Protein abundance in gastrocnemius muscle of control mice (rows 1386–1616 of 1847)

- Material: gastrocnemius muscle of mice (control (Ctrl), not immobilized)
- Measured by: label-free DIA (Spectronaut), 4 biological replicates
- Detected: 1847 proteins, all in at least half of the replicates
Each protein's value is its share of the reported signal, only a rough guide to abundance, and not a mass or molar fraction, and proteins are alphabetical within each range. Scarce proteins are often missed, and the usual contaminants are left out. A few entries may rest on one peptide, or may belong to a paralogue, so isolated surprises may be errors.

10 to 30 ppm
{"gene": "Btf3", "accession": "Q64152", "description": "Transcription factor BTF3"}
{"gene": "Cast", "accession": "P51125", "description": "Calpastatin"}
{"gene": "Cyrib", "accession": "Q921M7", "description": "CYFIP-related Rac1 interactor B"}
{"gene": "Dync1i2", "accession": "O88487", "description": "Cytoplasmic dynein 1 intermediate chain 2"}
{"gene": "Nans", "accession": "Q99J77", "description": "N-acetylneuraminate-9-phosphate synthase"}
{"gene": "Psmd5", "accession": "Q8BJY1", "description": "26S proteasome non-ATPase regulatory subunit 5"}

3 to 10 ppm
{"gene name": "Abcd2", "accession": "Q61285", "protein name": "ATP-binding cassette sub-family D member 2"}
{"gene name": "Acaa1a", "accession": "Q921H8", "protein name": "3-ketoacyl-CoA thiolase A, peroxisomal"}
{"gene name": "Acox1", "accession": "Q9R0H0", "protein name": "Peroxisomal acyl-coenzyme A oxidase 1"}
{"gene name": "Acp6", "accession": "Q8BP40", "protein name": "Lysophosphatidic acid phosphatase type 6"}
{"gene name": "Acsl3", "accession": "Q9CZW4", "protein name": "Fatty acid CoA ligase Acsl3"}
{"gene name": "Actr2", "accession": "P61161", "protein name": "Actin-related protein 2"}
{"gene name": "Adhfe1", "accession": "Q8R0N6", "protein name": "Hydroxyacid-oxoacid transhydrogenase, mitochondrial"}
{"gene name": "Afg3l2", "accession": "Q8JZQ2", "protein name": "Mitochondrial inner membrane m-AAA protease component AFG3L2"}
{"gene name": "Ago3", "accession": "Q8CJF9", "protein name": "Protein argonaute-3"}
{"gene name": "Ak4", "accession": "Q9WUR9", "protein name": "Adenylate kinase 4, mitochondrial"}
{"gene name": "Alad", "accession": "P10518", "protein name": "Delta-aminolevulinic acid dehydratase"}
{"gene name": "Aldh5a1", "accession": "Q8BWF0", "protein name": "Succinate-semialdehyde dehydrogenase, mitochondrial"}
{"gene name": "Ank3", "accession": "G5E8K5", "protein name": "Ankyrin-3"}
{"gene name": "Ankrd2", "accession": "Q9WV06", "protein name": "Ankyrin repeat domain-containing protein 2"}
{"gene name": "Ano10", "accession": "Q8BH79", "protein name": "Anoctamin-10"}
{"gene name": "Anp32e", "accession": "P97822", "protein name": "Acidic leucine-rich nuclear phosphoprotein 32 family member E"}
{"gene name": "Ap1b1", "accession": "O35643", "protein name": "AP-1 complex subunit beta-1"}
{"gene name": "Ap2b1", "accession": "Q9DBG3", "protein name": "AP-2 complex subunit beta"}
{"gene name": "Arf5", "accession": "P84084", "protein name": "ADP-ribosylation factor 5"}
{"gene name": "Arl8a/Arl8b", "accession": "Q8VEH3", "protein name": "ADP-ribosylation factor-like protein 8A"}
{"gene name": "Arpc1a", "accession": "Q9R0Q6", "protein name": "Actin-related protein 2/3 complex subunit 1A"}
{"gene name": "Arpc2", "accession": "Q9CVB6", "protein name": "Actin-related protein 2/3 complex subunit 2"}
{"gene name": "Atad3a", "accession": "Q925I1", "protein name": "ATPase family AAA domain-containing protein 3A"}
{"gene name": "Atp2b4", "accession": "Q6Q477", "protein name": "Plasma membrane calcium-transporting ATPase 4"}
{"gene name": "B2m", "accession": "P01887", "protein name": "Beta-2-microglobulin"}
{"gene name": "Bag6", "accession": "Q9Z1R2", "protein name": "Large proline-rich protein BAG6"}
{"gene name": "Banf1", "accession": "O54962", "protein name": "Barrier-to-autointegration factor"}
{"gene name": "Bcap31", "accession": "Q61335", "protein name": "B-cell receptor-associated protein 31"}
{"gene name": "Bckdha", "accession": "P50136", "protein name": "2-oxoisovalerate dehydrogenase subunit alpha, mitochondrial"}
{"gene name": "Bzw2", "accession": "Q2L4X1", "protein name": "eIF5-mimic protein 1"}
{"gene name": "C2cd2", "accession": "E9Q3C1", "protein name": "C2 domain-containing protein 2"}
{"gene name": "C5", "accession": "P06684", "protein name": "Complement C5"}
{"gene name": "Calm1/Calm2/Calm3", "accession": "P0DP26", "protein name": "Calmodulin-1"}
{"gene name": "Calu", "accession": "O35887", "protein name": "Calumenin"}
{"gene name": "Cav3", "accession": "P51637", "protein name": "Caveolin-3"}
{"gene name": "Ccdc124", "accession": "Q9D8X2", "protein name": "Coiled-coil domain-containing protein 124"}
{"gene name": "Cfh", "accession": "P06909", "protein name": "Complement factor H"}
{"gene name": "Chmp2a", "accession": "Q9DB34", "protein name": "Charged multivesicular body protein 2a"}
{"gene name": "Chordc1", "accession": "Q9D1P4", "protein name": "Cysteine and histidine-rich domain-containing protein 1"}
{"gene name": "Cisd3", "accession": "B1AR13", "protein name": "CDGSH iron-sulfur domain-containing protein 3, mitochondrial"}
{"gene name": "Clic4", "accession": "Q9QYB1", "protein name": "Chloride intracellular channel protein 4"}
{"gene name": "Clu", "accession": "Q06890", "protein name": "Clusterin"}
{"gene name": "Cnp", "accession": "P16330", "protein name": "2',3'-cyclic-nucleotide 3'-phosphodiesterase"}
{"gene name": "Cnpy2", "accession": "Q9QXT0", "protein name": "Protein canopy homolog 2"}
{"gene name": "Col18a1", "accession": "P39061", "protein name": "Collagen alpha-1(XVIII) chain"}
{"gene name": "Cops7a", "accession": "Q9CZ04", "protein name": "COP9 signalosome complex subunit 7a"}
{"gene name": "Coq5", "accession": "Q9CXI0", "protein name": "2-methoxy-6-polyprenyl-1,4-benzoquinol methylase, mitochondrial"}
{"gene name": "Cotl1", "accession": "Q9CQI6", "protein name": "Coactosin-like protein"}
{"gene name": "Cpne3", "accession": "Q8BT60", "protein name": "Copine-3"}
{"gene name": "Crk", "accession": "Q64010", "protein name": "Adapter molecule crk"}
{"gene name": "Cstb", "accession": "Q62426", "protein name": "Cystatin-B"}
{"gene name": "Ctsl", "accession": "P06797", "protein name": "Procathepsin L"}
{"gene name": "Dad1", "accession": "P61804", "protein name": "Dolichyl-diphosphooligosaccharide--protein glycosyltransferase subunit DAD1"}
{"gene name": "Dctn1", "accession": "O08788", "protein name": "Dynactin subunit 1"}
{"gene name": "Ddt", "accession": "O35215", "protein name": "D-dopachrome decarboxylase"}
{"gene name": "Ddx19a", "accession": "Q61655", "protein name": "ATP-dependent RNA helicase DDX19A"}
{"gene name": "Dhrs1", "accession": "Q99L04", "protein name": "Dehydrogenase/reductase SDR family member 1"}
{"gene name": "Dhrs7", "accession": "Q9CXR1", "protein name": "Dehydrogenase/reductase SDR family member 7"}
{"gene name": "Dhx9", "accession": "O70133", "protein name": "ATP-dependent RNA helicase A"}
{"gene name": "Dnajb5", "accession": "O89114", "protein name": "DnaJ homolog subfamily B member 5"}
{"gene name": "Dnajc3", "accession": "Q91YW3", "protein name": "DnaJ homolog subfamily C member 3"}
{"gene name": "Dnm2", "accession": "P39054", "protein name": "Dynamin-2"}
{"gene name": "Dpep1", "accession": "P31428", "protein name": "Dipeptidase 1"}
{"gene name": "Drg2", "accession": "Q9QXB9", "protein name": "Developmentally-regulated GTP-binding protein 2"}
{"gene name": "Dtna", "accession": "Q9D2N4", "protein name": "Dystrobrevin alpha"}
{"gene name": "Edf1", "accession": "Q9JMG1", "protein name": "Endothelial differentiation-related factor 1"}
{"gene name": "Ehd1", "accession": "Q9WVK4", "protein name": "EH domain-containing protein 1"}
{"gene name": "Eif1a/Eif1ax", "accession": "Q60872", "protein name": "Eukaryotic translation initiation factor 1A"}
{"gene name": "Eif3e", "accession": "P60229", "protein name": "Eukaryotic translation initiation factor 3 subunit E"}
{"gene name": "Eif3h", "accession": "Q91WK2", "protein name": "Eukaryotic translation initiation factor 3 subunit H"}
{"gene name": "Eif3l", "accession": "Q8QZY1", "protein name": "Eukaryotic translation initiation factor 3 subunit L"}
{"gene name": "Eif5", "accession": "P59325", "protein name": "Eukaryotic translation initiation factor 5"}
{"gene name": "Emc2", "accession": "Q9CRD2", "protein name": "ER membrane protein complex subunit 2"}
{"gene name": "Emc7", "accession": "Q9EP72", "protein name": "Endoplasmic reticulum membrane protein complex subunit 7"}
{"gene name": "Enoph1", "accession": "Q8BGB7", "protein name": "Enolase-phosphatase E1"}
{"gene name": "Epb41", "accession": "P48193", "protein name": "Protein 4.1"}
{"gene name": "Ephx1", "accession": "Q9D379", "protein name": "Epoxide hydrolase 1"}
{"gene name": "Etfrf1", "accession": "Q91V16", "protein name": "Electron transfer flavoprotein regulatory factor 1"}
{"gene name": "Fam162a", "accession": "Q9D6U8", "protein name": "Protein FAM162A"}
{"gene name": "Farsb", "accession": "Q9WUA2", "protein name": "Phenylalanine--tRNA ligase beta subunit"}
{"gene name": "Fmod", "accession": "P50608", "protein name": "Fibromodulin"}
{"gene name": "Fscn1", "accession": "Q61553", "protein name": "Fascin"}
{"gene name": "Gfm2", "accession": "Q8R2Q4", "protein name": "Ribosome-releasing factor 2, mitochondrial"}
{"gene name": "Gls", "accession": "D3Z7P3", "protein name": "Glutaminase kidney isoform, mitochondrial"}
{"gene name": "Glul", "accession": "P15105", "protein name": "Glutamine synthetase"}
{"gene name": "Gsk3a", "accession": "Q2NL51", "protein name": "Glycogen synthase kinase-3 alpha"}
{"gene name": "Gspt1", "accession": "Q8R050", "protein name": "Eukaryotic peptide chain release factor GTP-binding subunit ERF3A"}
{"gene name": "Gstt1", "accession": "Q64471", "protein name": "Glutathione S-transferase theta-1"}
{"gene name": "Hdhd5", "accession": "Q91WM2", "protein name": "Haloacid dehalogenase-like hydrolase domain-containing 5"}
{"gene name": "Hkdc1", "accession": "Q91W97", "protein name": "Hexokinase HKDC1"}
{"gene name": "Hnrnpab", "accession": "Q99020", "protein name": "Heterogeneous nuclear ribonucleoprotein A/B"}
{"gene name": "Hnrnpc", "accession": "Q9Z204", "protein name": "Heterogeneous nuclear ribonucleoproteins C1/C2"}
{"gene name": "Hnrnpf", "accession": "Q9Z2X1", "protein name": "Heterogeneous nuclear ribonucleoprotein F"}
{"gene name": "Homer1", "accession": "Q9Z2Y3", "protein name": "Homer protein homolog 1"}
{"gene name": "Hrg", "accession": "Q9ESB3", "protein name": "Histidine-rich glycoprotein"}
{"gene name": "Hsd17b11", "accession": "Q9EQ06", "protein name": "Estradiol 17-beta-dehydrogenase 11"}
{"gene name": "Hsp90b1", "accession": "P08113", "protein name": "Endoplasmin"}
{"gene name": "Hyou1", "accession": "Q9JKR6", "protein name": "Hypoxia up-regulated protein 1"}
{"gene name": "Iars1", "accession": "Q8BU30", "protein name": "Isoleucine--tRNA ligase, cytoplasmic"}
{"gene name": "Ighg2b", "accession": "P01867", "protein name": "Immunoglobulin heavy constant gamma 2B"}
{"gene name": "Isca2", "accession": "Q9DCB8", "protein name": "Iron-sulfur cluster assembly 2 homolog, mitochondrial"}
{"gene name": "Isoc2a", "accession": "P85094", "protein name": "Isochorismatase domain-containing protein 2A"}
{"gene name": "Itih1", "accession": "Q61702", "protein name": "Inter-alpha-trypsin inhibitor heavy chain H1"}
{"gene name": "Itih3", "accession": "Q61704", "protein name": "Inter-alpha-trypsin inhibitor heavy chain H3"}
{"gene name": "Kars1", "accession": "Q99MN1", "protein name": "Lysine--tRNA ligase"}
{"gene name": "Kif5b", "accession": "Q61768", "protein name": "Kinesin-1 heavy chain"}
{"gene name": "Kpna4", "accession": "O35343", "protein name": "Importin subunit alpha-3"}
{"gene name": "Ktn1", "accession": "Q61595", "protein name": "Kinectin"}
{"gene name": "Kyat1", "accession": "Q8BTY1", "protein name": "Kynurenine--oxoglutarate transaminase 1"}
{"gene name": "Kyat3", "accession": "Q71RI9", "protein name": "Kynurenine--oxoglutarate transaminase 3"}
{"gene name": "Lama4", "accession": "P97927", "protein name": "Laminin subunit alpha-4"}
{"gene name": "Lama5", "accession": "Q61001", "protein name": "Laminin subunit alpha-5"}
{"gene name": "Lars2", "accession": "Q8VDC0", "protein name": "Probable leucine--tRNA ligase, mitochondrial"}
{"gene name": "Lpin1", "accession": "Q91ZP3", "protein name": "Phosphatidate phosphatase LPIN1"}
{"gene name": "Lrrc59", "accession": "Q922Q8", "protein name": "Leucine-rich repeat-containing protein 59"}
{"gene name": "Lypla2", "accession": "Q9WTL7", "protein name": "Acyl-protein thioesterase 2"}
{"gene name": "Map2k2", "accession": "Q63932", "protein name": "Dual specificity mitogen-activated protein kinase kinase 2"}
{"gene name": "Map2k3", "accession": "O09110", "protein name": "Dual specificity mitogen-activated protein kinase kinase 3"}
{"gene name": "Mapt", "accession": "P10637", "protein name": "Microtubule-associated protein tau"}
{"gene name": "Matr3", "accession": "Q8K310", "protein name": "Matrin-3"}
{"gene name": "Me3", "accession": "Q8BMF3", "protein name": "NADP-dependent malic enzyme, mitochondrial"}
{"gene name": "Memo1", "accession": "Q91VH6", "protein name": "Protein MEMO1"}
{"gene name": "Mfap5", "accession": "Q9QZJ6", "protein name": "Microfibrillar-associated protein 5"}
{"gene name": "Mrps5", "accession": "Q99N87", "protein name": "Small ribosomal subunit protein uS5m"}
{"gene name": "mt-Co3", "accession": "P00416", "protein name": "Cytochrome c oxidase subunit 3"}
{"gene name": "Mtx1", "accession": "P47802", "protein name": "Metaxin-1"}
{"gene name": "Mtx2", "accession": "O88441", "protein name": "Metaxin-2"}
{"gene name": "Myadm", "accession": "O35682", "protein name": "Myeloid-associated differentiation marker"}
{"gene name": "Myom3", "accession": "A2ABU4", "protein name": "Myomesin-3"}
{"gene name": "Nabp1", "accession": "Q8BGW5", "protein name": "SOSS complex subunit B2"}
{"gene name": "Napg", "accession": "Q9CWZ7", "protein name": "Gamma-soluble NSF attachment protein"}
{"gene name": "Ndrg1", "accession": "Q62433", "protein name": "Protein NDRG1"}
{"gene name": "Ndufv3", "accession": "Q8BK30", "protein name": "NADH dehydrogenase [ubiquinone] flavoprotein 3, mitochondrial"}
{"gene name": "Nedd4", "accession": "P46935", "protein name": "E3 ubiquitin-protein ligase NEDD4"}
{"gene name": "Nefh", "accession": "P19246", "protein name": "Neurofilament heavy polypeptide"}
{"gene name": "Nfs1", "accession": "Q9Z1J3", "protein name": "Cysteine desulfurase"}
{"gene name": "Nomo1", "accession": "Q6GQT9", "protein name": "BOS complex subunit NOMO1"}
{"gene name": "Nploc4", "accession": "P60670", "protein name": "Nuclear protein localization protein 4 homolog"}
{"gene name": "Nrap", "accession": "Q80XB4", "protein name": "Nebulin-related-anchoring protein"}
{"gene name": "Nsf", "accession": "P46460", "protein name": "Vesicle-fusing ATPase"}
{"gene name": "Nup54", "accession": "Q8BTS4", "protein name": "Nuclear pore complex protein Nup54"}
{"gene name": "Ociad2", "accession": "Q9D8W7", "protein name": "OCIA domain-containing protein 2"}
{"gene name": "Pa2g4", "accession": "P50580", "protein name": "Proliferation-associated protein 2G4"}
{"gene name": "Pafah1b2", "accession": "Q61206", "protein name": "Platelet-activating factor acetylhydrolase IB subunit alpha2"}
{"gene name": "Palld", "accession": "Q9ET54", "protein name": "Palladin"}
{"gene name": "Parl", "accession": "Q5XJY4", "protein name": "Presenilin-associated rhomboid-like protein, mitochondrial"}
{"gene name": "Pdia4", "accession": "P08003", "protein name": "Protein disulfide-isomerase A4"}
{"gene name": "Pgrmc2", "accession": "Q80UU9", "protein name": "Membrane-associated progesterone receptor component 2"}
{"gene name": "Phospho1", "accession": "Q8R2H9", "protein name": "Phosphoethanolamine/phosphocholine phosphatase"}
{"gene name": "Picalm", "accession": "Q7M6Y3", "protein name": "Phosphatidylinositol-binding clathrin assembly protein"}
{"gene name": "Pitrm1", "accession": "Q8K411", "protein name": "Presequence protease, mitochondrial"}
{"gene name": "Plaa", "accession": "P27612", "protein name": "Phospholipase A-2-activating protein"}
{"gene name": "Pnpo", "accession": "Q91XF0", "protein name": "Pyridoxine-5'-phosphate oxidase"}
{"gene name": "Pon1", "accession": "P52430", "protein name": "Serum paraoxonase/arylesterase 1"}
{"gene name": "Ppm1a", "accession": "P49443", "protein name": "Protein phosphatase 1A"}
{"gene name": "Ppme1", "accession": "Q8BVQ5", "protein name": "Protein phosphatase methylesterase 1"}
{"gene name": "Ppp1r2", "accession": "Q9DCL8", "protein name": "Protein phosphatase inhibitor 2"}
{"gene name": "Ppp1r7", "accession": "Q3UM45", "protein name": "Protein phosphatase 1 regulatory subunit 7"}
{"gene name": "Ppt1", "accession": "O88531", "protein name": "Palmitoyl-protein thioesterase 1"}
{"gene name": "Prkag1", "accession": "O54950", "protein name": "5'-AMP-activated protein kinase subunit gamma-1"}
{"gene name": "Prkag3", "accession": "Q8BGM7", "protein name": "5'-AMP-activated protein kinase subunit gamma-3"}
{"gene name": "Prkcsh", "accession": "O08795", "protein name": "Glucosidase 2 subunit beta"}
{"gene name": "Prph", "accession": "P15331", "protein name": "Peripherin"}
{"gene name": "Psmb7", "accession": "P70195", "protein name": "Proteasome subunit beta type-7"}
{"gene name": "Psmc4", "accession": "P54775", "protein name": "26S proteasome regulatory subunit 6B"}
{"gene name": "Psmd6", "accession": "Q99JI4", "protein name": "26S proteasome non-ATPase regulatory subunit 6"}
{"gene name": "Psmd7", "accession": "P26516", "protein name": "26S proteasome non-ATPase regulatory subunit 7"}
{"gene name": "Ptbp1", "accession": "P17225", "protein name": "Polypyrimidine tract-binding protein 1"}
{"gene name": "Ptges2", "accession": "Q8BWM0", "protein name": "Prostaglandin E synthase 2"}
{"gene name": "Ptpa", "accession": "P58389", "protein name": "Serine/threonine-protein phosphatase 2A activator"}
{"gene name": "Ptrh2", "accession": "Q8R2Y8", "protein name": "Peptidyl-tRNA hydrolase 2, mitochondrial"}
{"gene name": "Purb", "accession": "O35295", "protein name": "Transcriptional regulator protein Pur-beta"}
{"gene name": "Q91V76", "accession": "Q91V76", "protein name": "Ester hydrolase C11orf54 homolog"}
{"gene name": "Rab12", "accession": "P35283", "protein name": "Ras-related protein Rab-12"}
{"gene name": "Rab8a", "accession": "P55258", "protein name": "Ras-related protein Rab-8A"}
{"gene name": "Rala", "accession": "P63321", "protein name": "Ras-related protein Ral-A"}
{"gene name": "Rbmxl1/Rbmx", "accession": "Q91VM5", "protein name": "RNA binding motif protein, X-linked-like-1"}
{"gene name": "Rer1", "accession": "Q9CQU3", "protein name": "Protein RER1"}
{"gene name": "Rfk", "accession": "Q8CFV9", "protein name": "Riboflavin kinase"}
{"gene name": "Rnf123", "accession": "Q5XPI3", "protein name": "E3 ubiquitin-protein ligase RNF123"}
{"gene name": "Rpl23a", "accession": "P62751", "protein name": "Large ribosomal subunit protein uL23"}
{"gene name": "Rpl37a", "accession": "P61514", "protein name": "Large ribosomal subunit protein eL43"}
{"gene name": "Rplp2", "accession": "P99027", "protein name": "Large ribosomal subunit protein P2"}
{"gene name": "Rps6ka3", "accession": "P18654", "protein name": "Ribosomal protein S6 kinase alpha-3"}
{"gene name": "Rtn3", "accession": "Q9ES97", "protein name": "Reticulon-3"}
{"gene name": "Samhd1", "accession": "Q60710", "protein name": "Deoxynucleoside triphosphate triphosphohydrolase SAMHD1"}
{"gene name": "Sc5d", "accession": "O88822", "protein name": "Lathosterol oxidase"}
{"gene name": "Sec14l2", "accession": "Q99J08", "protein name": "SEC14-like protein 2"}
{"gene name": "Selenot", "accession": "P62342", "protein name": "Thioredoxin reductase-like selenoprotein T"}
{"gene name": "Serpinb1a", "accession": "Q9D154", "protein name": "Leukocyte elastase inhibitor A"}
{"gene name": "Sfpq", "accession": "Q8VIJ6", "protein name": "Splicing factor, proline- and glutamine-rich"}
{"gene name": "Sfxn3", "accession": "Q91V61", "protein name": "Sideroflexin-3"}
{"gene name": "Slc16a1", "accession": "P53986", "protein name": "Monocarboxylate transporter 1"}
{"gene name": "Slc25a22", "accession": "Q9D6M3", "protein name": "Mitochondrial glutamate carrier 1"}
{"gene name": "Slc25a42", "accession": "Q8R0Y8", "protein name": "Mitochondrial coenzyme A transporter SLC25A42"}
{"gene name": "Slmap", "accession": "Q3URD3", "protein name": "Sarcolemmal membrane-associated protein"}
{"gene name": "Smtnl1", "accession": "Q99LM3", "protein name": "Smoothelin-like protein 1"}
{"gene name": "Sntb2", "accession": "Q61235", "protein name": "Beta-2-syntrophin"}
{"gene name": "Snx3", "accession": "O70492", "protein name": "Sorting nexin-3"}
{"gene name": "Spcs2", "accession": "Q9CYN2", "protein name": "Signal peptidase complex subunit 2"}
{"gene name": "Spryd4", "accession": "Q91WK1", "protein name": "SPRY domain-containing protein 4"}
{"gene name": "Stt3b", "accession": "Q3TDQ1", "protein name": "Dolichyl-diphosphooligosaccharide--protein glycosyltransferase subunit STT3B"}
{"gene name": "Svil", "accession": "Q8K4L3", "protein name": "Supervillin"}
{"gene name": "Tapt1", "accession": "Q4VBD2", "protein name": "Transmembrane anterior posterior transformation protein 1"}
{"gene name": "Timm21", "accession": "Q8CCM6", "protein name": "Mitochondrial import inner membrane translocase subunit Tim21"}
{"gene name": "Timm44", "accession": "O35857", "protein name": "Mitochondrial import inner membrane translocase subunit TIM44"}
{"gene name": "Tinagl1", "accession": "Q99JR5", "protein name": "Tubulointerstitial nephritis antigen-like"}
{"gene name": "Tln2", "accession": "Q71LX4", "protein name": "Talin-2"}
{"gene name": "Tma7", "accession": "Q8K003", "protein name": "Translation machinery-associated protein 7"}
{"gene name": "Tom1", "accession": "O88746", "protein name": "Target of Myb1 membrane trafficking protein"}
{"gene name": "Tsg101", "accession": "Q61187", "protein name": "Tumor susceptibility gene 101 protein"}
{"gene name": "Tst", "accession": "P52196", "protein name": "Thiosulfate sulfurtransferase"}
{"gene name": "Twf2", "accession": "Q9Z0P5", "protein name": "Twinfilin-2"}
{"gene name": "Ube2v2", "accession": "Q9D2M8", "protein name": "Ubiquitin-conjugating enzyme E2 variant 2"}
{"gene name": "Ubxn1", "accession": "Q922Y1", "protein name": "UBX domain-containing protein 1"}
{"gene name": "Uggt1", "accession": "Q6P5E4", "protein name": "UDP-glucose:glycoprotein glucosyltransferase 1"}
{"gene name": "Uqcc1", "accession": "Q9CWU6", "protein name": "Ubiquinol-cytochrome c reductase complex assembly factor 1"}
{"gene name": "Uso1", "accession": "Q9Z1Z0", "protein name": "General vesicular transport factor p115"}
{"gene name": "Vkorc1", "accession": "Q9CRC0", "protein name": "Vitamin K epoxide reductase complex subunit 1"}
{"gene name": "Xdh", "accession": "Q00519", "protein name": "Xanthine dehydrogenase/oxidase"}
{"gene name": "Xirp1", "accession": "O70373", "protein name": "Xin actin-binding repeat-containing protein 1"}
{"gene name": "Xirp2", "accession": "Q4U4S6", "protein name": "Xin actin-binding repeat-containing protein 2"}
{"gene name": "Xpo1", "accession": "Q6P5F9", "protein name": "Exportin-1"}
{"gene name": "Zng1", "accession": "Q8VEH6", "protein name": "Zinc-regulated GTPase metalloprotein activator 1"}
{"gene name": "Zyx", "accession": "Q62523", "protein name": "Zyxin"}